## Caenorhabditis elegans Nucleotide Sugar TransPorter family (nstp-5) [O02345]

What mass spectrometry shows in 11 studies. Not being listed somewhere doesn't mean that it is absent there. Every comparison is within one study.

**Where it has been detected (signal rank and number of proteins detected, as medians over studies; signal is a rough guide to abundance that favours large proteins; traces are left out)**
• whole body [rank 2300 of 5100 (4 studies, 2000 to 2800)]
• whole animal [rank 2500 of 5500 (2 studies, 2500 to 2600)]
• whole organism [rank 2500 of 5100 (3 studies, 710 to 2900)]
• young adult [rank 2700 of 5400 (1 study)]

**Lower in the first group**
• added Sip1 vs no added chaperone — insoluble fraction of lysate from non-synchronized hsp-17 deletion Caenorhabditis elegans heated at 37 °C — 2.8× (n=4)
• adult day 12 vs adult day 2, both control RNAi — whole adult Caenorhabditis elegans worms fed E. coli HT115 — 1.9× (n=5)